POSTN (Uncharacterized protein), Gallus gallus

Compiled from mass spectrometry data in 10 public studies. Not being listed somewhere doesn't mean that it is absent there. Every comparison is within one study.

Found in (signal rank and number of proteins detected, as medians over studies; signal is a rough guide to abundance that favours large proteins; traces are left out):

skeletal muscle: rank 77 of 1000 (1 study)
bursa of Fabricius (Gallus gallus with Reticuloendotheliosis virus): rank 260 of 5600 (1 study)
blood plasma: rank 93 of 410 (2 studies, 91 to 95)
breast muscle: rank 230 of 840 (2 studies, 160 to 300)
liver: rank 3300 of 5300 (1 study)

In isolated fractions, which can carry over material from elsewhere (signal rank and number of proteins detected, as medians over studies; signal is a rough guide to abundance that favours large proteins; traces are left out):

pectoralis major muscle, sarcoplasmic reticulum: rank 160 of 1700 (1 study)

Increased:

day 15 vs day 1 of chondrogenic culture, in chondrogenic micromass cultures from chicken embryonic limb bud chondroprogenitor cells: 7.8× (n=3)
day 6 vs day 1 of chondrogenic culture, in chondrogenic micromass cultures from chicken embryonic limb bud chondroprogenitor cells: 2.5× (n=3)

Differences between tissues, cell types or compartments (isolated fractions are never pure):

migrasomes (collagen) vs cell body, in Gallus gallus embryo cells: 2.1× higher (n=3)